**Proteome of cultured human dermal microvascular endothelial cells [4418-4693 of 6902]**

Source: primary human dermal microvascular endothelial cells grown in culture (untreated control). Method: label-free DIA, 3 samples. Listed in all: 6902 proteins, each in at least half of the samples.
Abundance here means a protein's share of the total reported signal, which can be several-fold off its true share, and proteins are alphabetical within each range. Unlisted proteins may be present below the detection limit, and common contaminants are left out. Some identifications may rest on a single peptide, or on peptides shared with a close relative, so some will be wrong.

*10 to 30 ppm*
- ABCC5 – ATP-binding cassette sub-family C member 5 [O15440]
- ABL2 – Tyrosine-protein kinase ABL2 [P42684]
- AFF4 – AF4/FMR2 family member 4 [Q9UHB7]
- AFG2B – ATPase family gene 2 protein homolog B [Q9BVQ7]
- AKAP1 – A-kinase anchor protein 1, mitochondrial [Q92667]
- ALDH2 – Aldehyde dehydrogenase, mitochondrial [P05091]
- ALG9 – Alpha-1,2-mannosyltransferase ALG9 [Q9H6U8]
- AMD1 – S-adenosylmethionine decarboxylase proenzyme [P17707]
- ANAPC13 – Anaphase-promoting complex subunit 13 [Q9BS18]
- ANAPC5 – Anaphase-promoting complex subunit 5 [Q9UJX4]
- ANKRD27 – Ankyrin repeat domain-containing protein 27 [Q96NW4]
- ARHGAP12 – Rho GTPase-activating protein 12 [Q8IWW6]
- ARHGAP5 – Rho GTPase-activating protein 5 [Q13017]
- ARHGDIB – Rho GDP-dissociation inhibitor 2 [P52566]
- ARHGEF18 – Rho guanine nucleotide exchange factor 18 [Q6ZSZ5]
- ARID3A – AT-rich interactive domain-containing protein 3A [Q99856]
- ARL2BP – ADP-ribosylation factor-like protein 2-binding protein [Q9Y2Y0]
- ASB6 – Ankyrin repeat and SOCS box protein 6 [Q9NWX5]
- ASDURF – ASNSD1 upstream open reading frame protein [L0R819]
- ASH2L – Set1/Ash2 histone methyltransferase complex subunit ASH2 [Q9UBL3]
- ATRIP – ATR-interacting protein [Q8WXE1]
- B4GALNT1 – Beta-1,4 N-acetylgalactosaminyltransferase 1 [Q00973]
- B4GALT1 – Beta-1,4-galactosyltransferase 1 [P15291]
- BAK1 – Bcl-2 homologous antagonist/killer [Q16611]
- BAZ2A – Bromodomain adjacent to zinc finger domain protein 2A [Q9UIF9]
- BPHL – Serine hydrolase BPHL [Q86WA6]
- BRAF – Serine/threonine-protein kinase B-raf [P15056]
- BRCA2 – Breast cancer type 2 susceptibility protein [P51587]
- BRD2 – Bromodomain-containing protein 2 [P25440]
- BTBD9 – BTB/POZ domain-containing protein 9 [Q96Q07]
- C11orf54 – Ester hydrolase C11orf54 [Q9H0W9]
- C14orf119 – Uncharacterized protein C14orf119 [Q9NWQ9]
- C19orf12 – Protein C19orf12 [Q9NSK7]
- C1orf198 – Uncharacterized protein C1orf198 [Q9H425]
- CAMSAP2 – Calmodulin-regulated spectrin-associated protein 2 [Q08AD1]
- CAPRIN2 – Caprin-2 [Q6IMN6]
- CBX8 – Chromobox protein homolog 8 [Q9HC52]
- CCNK – Cyclin-K [O75909]
- CCNY – Cyclin-Y [Q8ND76]
- CD82 – CD82 antigen [P27701]
- CENPW – Centromere protein W [Q5EE01]
- CEP41 – Centrosomal protein of 41 kDa [Q9BYV8]
- CGN – Cingulin [Q9P2M7]
- CHAF1A – Chromatin assembly factor 1 subunit A [Q13111]
- CHD2 – Chromodomain-helicase-DNA-binding protein 2 [O14647]
- CHD3 – Chromodomain-helicase-DNA-binding protein 3 [Q12873]
- CHMP5 – Charged multivesicular body protein 5 [Q9NZZ3]
- CHTF8 – Chromosome transmission fidelity protein 8 homolog [P0CG13]
- CIAO2A – Cytosolic iron-sulfur assembly component 2A [Q9H5X1]
- CKS2 – Cyclin-dependent kinases regulatory subunit 2 [P33552]
- CLSPN – Claspin [Q9HAW4]
- COA6 – Cytochrome c oxidase assembly factor 6 homolog [Q5JTJ3]
- COG4 – Conserved oligomeric Golgi complex subunit 4 [Q9H9E3]
- COG7 – Conserved oligomeric Golgi complex subunit 7 [P83436]
- COG8 – Conserved oligomeric Golgi complex subunit 8 [Q96MW5]
- COMMD1 – COMM domain-containing protein 1 [Q8N668]
- COMMD2 – COMM domain-containing protein 2 [Q86X83]
- COMMD5 – COMM domain-containing protein 5 [Q9GZQ3]
- CORO1A – Coronin-1A [P31146]
- COX15 – Heme A synthase COX15 [Q7KZN9]
- CRTC2 – CREB-regulated transcription coactivator 2 [Q53ET0]
- CRYBG3 – Very large A-kinase anchor protein [Q68DQ2]
- CSNK1E – Casein kinase I isoform epsilon [P49674]
- CUX1 – cut like homeobox 1 [ENSG00000257923]
- DCUN1D3 – DCN1-like protein 3 [Q8IWE4]
- DHX33 – ATP-dependent RNA helicase DHX33 [Q9H6R0]
- DHX35 – Probable ATP-dependent RNA helicase DHX35 [Q9H5Z1]
- DIS3L2 – DIS3-like exonuclease 2 [Q8IYB7]
- DNM1 – Dynamin-1 [Q05193]
- DSCC1 – Sister chromatid cohesion protein DCC1 [Q9BVC3]
- DUS1L – tRNA-dihydrouridine(16/17) synthase [NAD(P)(+)]-like [Q6P1R4]
- DVL3 – Segment polarity protein dishevelled homolog DVL-3 [Q92997]
- DYM – Dymeclin [Q7RTS9]
- ECT2 – Protein ECT2 [Q9H8V3]
- EIF2AK4 – eIF-2-alpha kinase GCN2 [Q9P2K8]
- EIF4ENIF1 – Eukaryotic translation initiation factor 4E transporter [Q9NRA8]
- ELOA – Elongin-A [Q14241]
- EMC9 – ER membrane protein complex subunit 9 [Q9Y3B6]
- ERGIC2 – Endoplasmic reticulum-Golgi intermediate compartment protein 2 [Q96RQ1]
- EXOSC5 – Exosome complex component RRP46 [Q9NQT4]
- EXTL2 – Exostosin-like 2 [Q9UBQ6]
- F3 – Tissue factor [P13726]
- FADS1 – Acyl-CoA (8-3)-desaturase [O60427]
- FAM169A – Soluble lamin-associated protein of 75 kDa [Q9Y6X4]
- FAM98C – Protein FAM98C [Q17RN3]
- FBXO30 – F-box only protein 30 [Q8TB52]
- FBXO44 – F-box only protein 44 [Q9H4M3]
- FDX1 – Adrenodoxin, mitochondrial [P10109]
- FN1 – Fibronectin [P02751]
- FN3K – Fructosamine-3-kinase [Q9H479]
- FRMD4A – FERM domain-containing protein 4A [Q9P2Q2]
- FRMD8 – FERM domain-containing protein 8 [Q9BZ67]
- GAN – Gigaxonin [Q9H2C0]
- GATB – Glutamyl-tRNA(Gln) amidotransferase subunit B, mitochondrial [O75879]
- GCHFR – GTP cyclohydrolase 1 feedback regulatory protein [P30047]
- GET1 – Guided entry of tail-anchored proteins factor 1 [O00258]
- GGA2 – ADP-ribosylation factor-binding protein GGA2 [Q9UJY4]
- GIT2 – ARF GTPase-activating protein GIT2 [Q14161]
- GOLGA7 – Golgin subfamily A member 7 [Q7Z5G4]
- GPATCH1 – G patch domain-containing protein 1 [Q9BRR8]
- GPRIN1 – G protein-regulated inducer of neurite outgrowth 1 [Q7Z2K8]
- GPX8 – Probable glutathione peroxidase 8 [Q8TED1]
- GSKIP – GSK3B-interacting protein [Q9P0R6]
- GTPBP8 – GTP-binding protein 8 [Q8N3Z3]
- H2BC26 – Histone H2B type 3-B [Q8N257]
- HEATR5B – HEAT repeat-containing protein 5B [Q9P2D3]
- HOMER2 – Homer protein homolog 2 [Q9NSB8]
- HSD17B11 – Estradiol 17-beta-dehydrogenase 11 [Q8NBQ5]
- HSPA6 – Heat shock 70 kDa protein 6 [P17066]
- HUS1 – Checkpoint protein HUS1 [O60921]
- IFT20 – Intraflagellar transport protein 20 homolog [Q8IY31]
- INIP – SOSS complex subunit C [Q9NRY2]
- INTS5 – Integrator complex subunit 5 [Q6P9B9]
- ITM2B – Integral membrane protein 2B [Q9Y287]
- JUN – Transcription factor Jun [P05412]
- KCTD5 – BTB/POZ domain-containing protein KCTD5 [Q9NXV2]
- KDM1B – Lysine-specific histone demethylase 2 [Q8NB78]
- KDM5C – Lysine-specific demethylase 5C [P41229]
- KIAA0319L – Dyslexia-associated protein KIAA0319-like protein [Q8IZA0]
- KIF20A – Kinesin-like protein KIF20A [O95235]
- KLHL42 – Kelch-like protein 42 [Q9P2K6]
- KMT2A – Histone-lysine N-methyltransferase 2A [Q03164]
- LAMB2 – Laminin subunit beta-2 [P55268]
- LGALS8 – Galectin-8 [O00214]
- LIG4 – DNA ligase 4 [P49917]
- LIMS1 – LIM and senescent cell antigen-like-containing domain protein 1 [P48059]
- LRCH1 – Leucine-rich repeat and calponin homology domain-containing protein 1 [Q9Y2L9]
- LRRC42 – Leucine-rich repeat-containing protein 42 [Q9Y546]
- MALSU1 – Mitochondrial assembly of ribosomal large subunit protein 1 [Q96EH3]
- MAP4K2 – Mitogen-activated protein kinase kinase kinase kinase 2 [Q12851]
- MAP4K5 – Mitogen-activated protein kinase kinase kinase kinase 5 [Q9Y4K4]
- MAP7D3 – MAP7 domain-containing protein 3 [Q8IWC1]
- MAX – Protein max [P61244]
- MECP2 – Methyl-CpG-binding protein 2 [P51608]
- MED10 – Mediator of RNA polymerase II transcription subunit 10 [Q9BTT4]
- MED16 – Mediator of RNA polymerase II transcription subunit 16 [Q9Y2X0]
- MED23 – Mediator of RNA polymerase II transcription subunit 23 [Q9ULK4]
- MELTF – Melanotransferrin [P08582]
- MEN1 – Menin [O00255]
- METTL5 – rRNA N(6)-adenosine-methyltransferase METTL5 [Q9NRN9]
- MFN1 – Mitofusin-1 [Q8IWA4]
- MIF4GD – MIF4G domain-containing protein [A9UHW6]
- MIGA2 – Mitoguardin 2 [Q7L4E1]
- MIURF – mitochondrial elongation factor 1 upstream open reading frame [ENSG00000285025]
- MORF4L1 – Mortality factor 4-like protein 1 [Q9UBU8]
- MRPL2 – Large ribosomal subunit protein uL2m [Q5T653]
- MRPL54 – Large ribosomal subunit protein mL54 [Q6P161]
- MRTFA – Myocardin-related transcription factor A [Q969V6]
- MSH3 – DNA mismatch repair protein Msh3 [P20585]
- MYBL2 – Myb-related protein B [P10244]
- MZT2B – Mitotic-spindle organizing protein 2B [Q6NZ67]
- NANP – N-acylneuraminate-9-phosphatase [Q8TBE9]
- NAT14 – Probable N-acetyltransferase 14 [Q8WUY8]
- NDRG1 – Protein NDRG1 [Q92597]
- NDUFA12 – NADH dehydrogenase [ubiquinone] 1 alpha subcomplex subunit 12 [Q9UI09]
- NEDD1 – Protein NEDD1 [Q8NHV4]
- NGLY1 – Peptide-N(4)-(N-acetyl-beta-glucosaminyl)asparagine amidase [Q96IV0]
- NHSL3 – NHS-like protein 3 [Q9P206]
- NOA1 – Nitric oxide-associated protein 1 [Q8NC60]
- NR2C2AP – Nuclear receptor 2C2-associated protein [Q86WQ0]
- NRBF2 – Nuclear receptor-binding factor 2 [Q96F24]
- NSMCE4A – Non-structural maintenance of chromosomes element 4 homolog A [Q9NXX6]
- NUP42 – Nucleoporin NUP42 [O15504]
- ORMDL1 – ORM1-like protein 1 [Q9P0S3]
- ORMDL2 – ORM1-like protein 2 [Q53FV1]
- OSBPL3 – Oxysterol-binding protein-related protein 3 [Q9H4L5]
- PAM – Peptidyl-glycine alpha-amidating monooxygenase [P19021]
- PARG – Poly(ADP-ribose) glycohydrolase [Q86W56]
- PCCB – Propionyl-CoA carboxylase beta chain, mitochondrial [P05166]
- PCDHGC3 – Protocadherin gamma-C3 [Q9UN70]
- PDK1 – [Pyruvate dehydrogenase (acetyl-transferring)] kinase isozyme 1, mitochondrial [Q15118]
- PDLIM4 – PDZ and LIM domain protein 4 [P50479]
- PEX11B – Peroxisomal membrane protein 11B [O96011]
- PEX5 – Peroxisomal targeting signal 1 receptor [P50542]
- PHLDB1 – Pleckstrin homology-like domain family B member 1 [Q86UU1]
- PHPT1 – 14 kDa phosphohistidine phosphatase [Q9NRX4]
- PI4KB – Phosphatidylinositol 4-kinase beta [Q9UBF8]
- PIP4K2A – Phosphatidylinositol 5-phosphate 4-kinase type-2 alpha [P48426]
- PLEKHA1 – Pleckstrin homology domain-containing family A member 1 [Q9HB21]
- PLEKHA5 – Pleckstrin homology domain-containing family A member 5 [Q9HAU0]
- PLEKHF1 – Pleckstrin homology domain-containing family F member 1 [Q96S99]
- POLR1F – DNA-directed RNA polymerase I subunit RPA43 [Q3B726]
- POMGNT1 – Protein O-linked-mannose beta-1,2-N-acetylglucosaminyltransferase 1 [Q8WZA1]
- PPIE – Peptidyl-prolyl cis-trans isomerase E [Q9UNP9]
- PPP1R2 – Protein phosphatase inhibitor 2 [P41236]
- PRCC – Proline-rich protein PRCC [Q92733]
- PRKD2 – Serine/threonine-protein kinase D2 [Q9BZL6]
- PRP4K – Serine/threonine-protein kinase PRP4 homolog [Q13523]
- PRPF38A – Pre-mRNA-splicing factor 38A [Q8NAV1]
- PRR14 – Proline-rich protein 14 [Q9BWN1]
- PRXL2B – Prostamide/prostaglandin F synthase [Q8TBF2]
- PSMC3IP – Homologous-pairing protein 2 homolog [Q9P2W1]
- PSRC1 – Proline/serine-rich coiled-coil protein 1 [Q6PGN9]
- PTAR1 – Protein prenyltransferase alpha subunit repeat-containing protein 1 [Q7Z6K3]
- PUS3 – tRNA pseudouridine(38/39) synthase [Q9BZE2]
- PYGO2 – Pygopus homolog 2 [Q9BRQ0]
- RAB23 – Ras-related protein Rab-23 [Q9ULC3]
- RAB29 – Ras-related protein Rab-7L1 [O14966]
- RABGGTB – Geranylgeranyl transferase type-2 subunit beta [P53611]
- RALGAPA2 – Ral GTPase-activating protein subunit alpha-2 [Q2PPJ7]
- RAMAC – RNA guanine-N7 methyltransferase activating subunit [Q9BTL3]
- RBBP9 – Serine hydrolase RBBP9 [O75884]
- RBCK1 – RanBP-type and C3HC4-type zinc finger-containing protein 1 [Q9BYM8]
- RBMXL1 – RNA binding motif protein, X-linked-like-1 [Q96E39]
- RBPJ – Recombining binding protein suppressor of hairless [Q06330]
- REPS1 – RalBP1-associated Eps domain-containing protein 1 [Q96D71]
- RGS21 – Regulator of G-protein signaling 21 [Q2M5E4]
- RIOK2 – Serine/threonine-protein kinase RIO2 [Q9BVS4]
- RIOK3 – Serine/threonine-protein kinase RIO3 [O14730]
- RIPK2 – Receptor-interacting serine/threonine-protein kinase 2 [O43353]
- RNASEH2B – Ribonuclease H2 subunit B [Q5TBB1]
- RNF123 – E3 ubiquitin-protein ligase RNF123 [Q5XPI4]
- RSRC1 – Serine/Arginine-related protein 53 [Q96IZ7]
- SEC62 – Translocation protein SEC62 [Q99442]
- SETD3 – Actin-histidine N-methyltransferase [Q86TU7]
- SGPP1 – Sphingosine-1-phosphate phosphatase 1 [Q9BX95]
- SGTB – Small glutamine-rich tetratricopeptide repeat-containing protein beta [Q96EQ0]
- SHKBP1 – SH3KBP1-binding protein 1 [Q8TBC3]
- SIRT2 – NAD-dependent protein deacetylase sirtuin-2 [Q8IXJ6]
- SLC27A5 – Long-chain fatty acid transport protein 5 [Q9Y2P5]
- SMAD1 – Mothers against decapentaplegic homolog 1 [Q15797]
- SORL1 – Sortilin-related receptor [Q92673]
- SPECC1 – Cytospin-B [Q5M775]
- SPEN – Msx2-interacting protein [Q96T58]
- SPIN1 – Spindlin-1 [Q9Y657]
- SPRYD7 – SPRY domain-containing protein 7 [Q5W111]
- STAT5B – Signal transducer and activator of transcription 5B [P51692]
- STX4 – Syntaxin-4 [Q12846]
- SUGP1 – SURP and G-patch domain-containing protein 1 [Q8IWZ8]
- SYF2 – Pre-mRNA-splicing factor SYF2 [O95926]
- SYP – Synaptophysin [P08247]
- TAF6 – Transcription initiation factor TFIID subunit 6 [P49848]
- TBC1D10A – TBC1 domain family member 10A [Q9BXI6]
- TBC1D10B – TBC1 domain family member 10B [Q4KMP7]
- TCF20 – Transcription factor 20 [Q9UGU0]
- TDRKH – Tudor and KH domain-containing protein [Q9Y2W6]
- TENT4B – Terminal nucleotidyltransferase 4B [Q8NDF8]
- TGFB1I1 – Transforming growth factor beta-1-induced transcript 1 protein [O43294]
- TGFBRAP1 – Transforming growth factor-beta receptor-associated protein 1 [Q8WUH2]
- THNSL1 – Threonine synthase-like 1 [Q8IYQ7]
- TIFA – TRAF-interacting protein with FHA domain-containing protein A [Q96CG3]
- TIMM21 – Mitochondrial import inner membrane translocase subunit Tim21 [Q9BVV7]
- TIMM8A – Mitochondrial import inner membrane translocase subunit Tim8 A [O60220]
- TIMM9 – Mitochondrial import inner membrane translocase subunit Tim9 [Q9Y5J7]
- TIMMDC1 – Complex I assembly factor TIMMDC1, mitochondrial [Q9NPL8]
- TLK2 – Serine/threonine-protein kinase tousled-like 2 [Q86UE8]
- TLR2 – Toll-like receptor 2 [O60603]
- TMEM14C – Transmembrane protein 14C [Q9P0S9]
- TMEM161A – Transmembrane protein 161A [Q9NX61]
- TMEM177 – Transmembrane protein 177 [Q53S58]
- TMEM38B – Trimeric intracellular cation channel type B [Q9NVV0]
- TMEM41A – Transmembrane protein 41A [Q96HV5]
- TMEM65 – Transmembrane protein 65 [Q6PI78]
- TMEM9 – Proton-transporting V-type ATPase complex assembly regulator TMEM9 [Q9P0T7]
- TMOD2 – Tropomodulin-2 [Q9NZR1]
- TMX4 – Thioredoxin-related transmembrane protein 4 [Q9H1E5]
- TOP3A – DNA topoisomerase 3-alpha [Q13472]
- TRIT1 – tRNA dimethylallyltransferase [Q9H3H1]
- TRMT11 – tRNA (guanine(10)-N(2))-methyltransferase TRMT11 [Q7Z4G4]
- TRUB1 – Pseudouridylate synthase TRUB1 [Q8WWH5]
- TTL – Tubulin--tyrosine ligase [Q8NG68]
- TXNL4A – Thioredoxin-like protein 4A [P83876]
- UBE2B – Ubiquitin-conjugating enzyme E2 B [P63146]
- UBR7 – Putative E3 ubiquitin-protein ligase UBR7 [Q8N806]
- UFSP2 – Ufm1-specific protease 2 [Q9NUQ7]
- UXS1 – UDP-glucuronic acid decarboxylase 1 [Q8NBZ7]
- VPS26C – Vacuolar protein sorting-associated protein 26C [O14972]
- WNK2 – Serine/threonine-protein kinase WNK2 [Q9Y3S1]
- WWP2 – NEDD4-like E3 ubiquitin-protein ligase WWP2 [O00308]
- ZC3H8 – Zinc finger CCCH domain-containing protein 8 [Q8N5P1]
- ZMAT2 – Zinc finger matrin-type protein 2 [Q96NC0]
- ZNF428 – Zinc finger protein 428 [Q96B54]
- ZNF579 – Zinc finger protein 579 [Q8NAF0]
- ZNF800 – Zinc finger protein 800 [Q2TB10]
- ZNF830 – Zinc finger protein 830 [Q96NB3]
- ZZEF1 – Zinc finger ZZ-type and EF-hand domain-containing protein 1 [O43149]